**Rattus norvegicus Cox6b1 – Cytochrome c oxidase subunit 6B1**

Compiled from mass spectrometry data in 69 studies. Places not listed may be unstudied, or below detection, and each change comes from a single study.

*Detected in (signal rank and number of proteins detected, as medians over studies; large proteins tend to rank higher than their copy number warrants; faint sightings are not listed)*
- cerebral cortex; rank 21 of 3900 (1 study)
- nucleus accumbens; rank 63 of 5900 (2 studies, 54 to 72)
- atrial cardiomyocytes; rank 58 of 4400 (1 study)
- medial prefrontal cortex; rank 76 of 4500 (1 study)
- brain; rank 100 of 3900 (3 studies, 43 to 130)
- primary hepatocytes; rank 81 of 2200 (1 study)
- heart left ventricle; rank 100 of 2800 (3 studies, 67 to 340)
- left ventricle; rank 140 of 5400 (1 study)
- spinal dorsal horn; rank 82 of 1700 (1 study)
- right ventricle; rank 170 of 5300 (1 study)
- right atrium; rank 200 of 5700 (1 study)
- heart; rank 130 of 2000 (6 studies, 48 to 400)
- plantaris muscle; rank 100 of 1100 (1 study)
- left atrium; rank 220 of 5600 (1 study)
- submandibular gland; rank 200 of 4700 (1 study)
- hippocampus; rank 240 of 4200 (10 studies, middle half 140 to 350)
- INS-1E cells; rank 400 of 10000 (1 study)
- neocortex; rank 280 of 3300 (1 study)
- bone marrow mesenchymal stromal cells; rank 470 of 7300 (1 study)
- cerebellar white matter; rank 390 of 4900 (1 study)
- medial amygdala; rank 380 of 4500 (1 study)
- frontal cortex; rank 440 of 5800 (2 studies, 440 to 450)
- colon; rank 260 of 1800 (1 study)
- thymus; rank 380 of 3800 (1 study)
- liver; rank 400 of 3700 (5 studies, 220 to 860)
- cerebellum molecular layer; rank 480 of 5100 (1 study)
- cardiomyocytes; rank 460 of 4000 (3 studies, 110 to 930)
- C6 cells; rank 210 of 770 (1 study)
- INS-1 cells; rank 540 of 4600 (1 study)
- cortical neurons; rank 570 of 3300 (2 studies, 240 to 910)
- ovary; rank 510 of 2400 (1 study)
- astrocytes; rank 500 of 2200 (2 studies, 290 to 710)
- PC12 cells; rank 660 of 3600 (1 study)
- primitive heart tube; rank 970 of 7100 (1 study)
- ependymal cells; rank 540 of 1100 (1 study)
- liver microtissues; rank 520 of 880 (1 study)
- heart primordium; rank 1500 of 7200 (1 study)
- cardiac fibroblasts; rank 1100 of 2800 (1 study)
- blood; rank 800 of 1400 (1 study)
- cochlea; rank 1100 of 2000 (1 study)
- cultured neuronal cells; rank 2200 of 6300 (1 study)
- oligodendrocyte precursor cells; rank 2000 of 3400 (1 study)
- Sertoli cells; rank 2800 of 4400 (1 study)

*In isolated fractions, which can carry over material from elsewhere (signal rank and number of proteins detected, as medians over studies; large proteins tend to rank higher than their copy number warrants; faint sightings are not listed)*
- right ventricle, mitochondria; rank 59 of 2500 (1 study)
- liver, microsomes; rank 180 of 5400 (1 study)
- frontal cortex, synaptosomes; rank 260 of 6700 (1 study)
- kidney, mitochondria; rank 100 of 810 (1 study)
- primary hepatocytes, culture medium; rank 110 of 720 (1 study)
- INS-1E cells, nucleus; rank 400 of 9300 (1 study)
- L6 myoblasts, membranes; rank 440 of 6200 (1 study)
- INS-1E cells, membranes; rank 750 of 9300 (1 study)
- striatum, membranes; rank 400 of 2400 (1 study)
- hippocampus, synaptoneurosomes; rank 530 of 3800 (1 study)

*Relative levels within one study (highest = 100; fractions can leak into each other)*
- left ventricle 100, right ventricle 69, right atrium 39, left atrium 34
- fractions of INS-1E cells: nucleus 100, whole 59, membranes 27, cytoplasm 1

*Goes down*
- 7-day myotubes vs undifferentiated myoblasts, in membrane-enriched fraction of rat L6 myoblast cell line differentiated into myotubes: 1.6-fold (n=3)
- 2 µM tebufenpyrad (24 h) vs DMSO solvent control, in culture medium (secretome) of primary rat hepatocytes: 1.6-fold (n=3)

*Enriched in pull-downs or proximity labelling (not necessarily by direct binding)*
- UV crosslinking vs no UV, after pacSph labelling, in streptavidin pull-downs of pacSph-labelled sphingolipid-protein complexes from Sgpl1-knockout rat Ins1E cells: 4.7-fold (n=4, technical repeats)

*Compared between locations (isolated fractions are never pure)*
- cardiac fibroblasts vs cardiomyocytes, in Rattus norvegicus: 4.2-fold lower (n=3)
- defect callus with scaffold vs contralateral bone, diabetic rats, 21 days, in femoral bone tissue of rats: 2.2-fold higher (n=4)
- cytoplasm vs total lysate, in Rattus norvegicus INS-1E cells: 120-fold lower (n=3)
- membrane fraction vs total lysate, in Rattus norvegicus INS-1E cells: 2.6-fold lower (n=3)
- nucleus vs total lysate, in Rattus norvegicus INS-1E cells: 1.6-fold higher (n=3)
- left atrium vs left ventricle, in heart tissue of rats: 2.6-fold lower (n=3)
- right atrium vs right ventricle, in heart tissue of rats: 1.8-fold lower (n=3)